Arabidopsis thaliana RFC5, Replication factor C subunit 5

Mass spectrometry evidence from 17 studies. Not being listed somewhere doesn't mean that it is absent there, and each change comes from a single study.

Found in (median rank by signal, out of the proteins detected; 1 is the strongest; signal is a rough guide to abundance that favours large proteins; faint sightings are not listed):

- cultured cells; #1700 of 5100 (2 studies, 1500 to 1900)
- seed; #2500 of 7800 (1 study)
- root; #2800 of 7100 (4 studies, 1300 to 3600)
- whole plant; #3400 of 8500 (2 studies, 2600 to 4300)
- cell suspension culture; #2700 of 4800 (1 study)
- leaf; #2700 of 4300 (1 study)

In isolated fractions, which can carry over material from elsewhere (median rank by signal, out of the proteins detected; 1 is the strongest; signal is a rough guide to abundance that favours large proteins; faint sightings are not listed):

- cultured cells, clathrin-coated vesicles; #990 of 3400 (1 study)

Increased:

- seeds of Arabidopsis thaliana accession Col-0; imbibed (48 h) vs freshly harvested seeds, polysomal fraction: 2.8× (n=3)

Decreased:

- seeds of Arabidopsis thaliana accession Cvi-0 vs seeds of Arabidopsis thaliana accession Col-0; Cvi-0 vs Col-0, imbibed seeds, polysomal fraction: 2.4× (n=3)
- Arabidopsis thaliana Col-0 plants; nitrogen starvation vs control with nitrogen: 5.9× (n=4)
- Arabidopsis thaliana plants; nitrogen starvation vs control with nitrogen, in atg8 nine-gene mutant: quantified only in atg8 control (n=4)

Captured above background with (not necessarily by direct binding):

- RFP-Trap pull-downs from buds of Arabidopsis thaliana; PCNA1-TagRFP pull-down vs Col-0 control pull-down: quantified only in PCNA1-TagRFP (n=2)
- anti-GFP pull-downs from 5-day-old Arabidopsis thaliana seedlings; TML-GFP pull-down vs Col-0 control pull-down: quantified only in TML-GFP bait (n=3)
- streptavidin pull-downs from 10-day-old Arabidopsis thaliana seedlings; ACINUSΔRSB-TurboID vs TurboID-YFP control: quantified only in ACINUS ΔRSB-TurboID (n=3)
- GFP-trap pull-downs from nuclei of Arabidopsis thaliana shoot tissue; CHR4 pull-down vs YFP alone: 4.2× (n=3)